Title: Arabidopsis thaliana FAD/NAD(P)-binding oxidoreductase family protein (At1g57770)

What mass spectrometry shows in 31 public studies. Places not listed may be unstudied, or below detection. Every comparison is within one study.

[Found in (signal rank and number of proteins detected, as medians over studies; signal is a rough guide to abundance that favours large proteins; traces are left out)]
- seedling (Arabidopsis thaliana with Actinacidiphila bryophytorum)  no. 920 of 2400 (1 study)
- seed  no. 1700 of 7800 (1 study)
- shoot  no. 1400 of 4800 (4 studies, 740 to 2200)
- seedling (Arabidopsis thaliana with Actinacidiphila cocklensis)  no. 1000 of 2400 (1 study)
- seedling  no. 1400 of 4700 (11 studies, middle half 1200 to 2100)
- rosette  no. 1300 of 3800 (3 studies, 1200 to 1400)
- leaf  no. 1400 of 3000 (4 studies, 1000 to 1800)
- whole plant  no. 2600 of 4800 (4 studies, 700 to 2900)

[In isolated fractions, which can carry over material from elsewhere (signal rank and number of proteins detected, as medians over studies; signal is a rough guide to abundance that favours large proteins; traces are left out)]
- leaf, ammonium sulfate fraction  no. 340 of 1300 (1 study)

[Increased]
- 24 h white light vs 0 h (etiolated) [whole seedlings of Arabidopsis thaliana Col-0 grown 3 days in the dark]: 13× (n=3)
- 48 h white light vs 0 h (etiolated) [whole seedlings of Arabidopsis thaliana Col-0 grown 3 days in the dark]: 29× (n=3)
- 72 h white light vs 0 h (etiolated) [whole seedlings of Arabidopsis thaliana Col-0 grown 3 days in the dark]: 34× (n=3)
- 96 h white light vs 0 h (etiolated) [whole seedlings of Arabidopsis thaliana Col-0 grown 3 days in the dark]: 35× (n=3)
- light-grown vs dark-grown [Arabidopsis thaliana cell suspension cultures]: quantified only in light (n=4)
- carbon starvation vs control with carbon [Arabidopsis thaliana Col-0 plants]: 2.4× (n=4)
- nitrogen starvation vs control with nitrogen, in atg7 knockout [Arabidopsis thaliana plants]: 4.1× (n=4)

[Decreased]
- ciaf1-1 mutant vs wild type Col-0 [leaves of mature rosette of Arabidopsis thaliana]: 1.4× (n=2)
- imbibed (48 h) vs freshly harvested seeds, polysomal fraction [seeds of Arabidopsis thaliana accession Col-0]: 3.6× (n=3)
- gun1-101 clpc1 double mutant (20 days) vs wild type (11 days) [seedlings of Arabidopsis thaliana Col-0]: 1.7× (n=3)
- 150 mM NaCl for 2 days vs untreated, in Col-0 [seedlings of Arabidopsis thaliana Col-0]: 2.2× (n=3)
- lincomycin vs untreated, in gun1-102 mutant [6-day-old Arabidopsis thaliana gun1-102 mutant seedlings]: quantified only in gun1 control (n=3)
- nitrogen starvation vs control with nitrogen, in atg5 knockout [Arabidopsis thaliana plants]: 2.8× (n=4)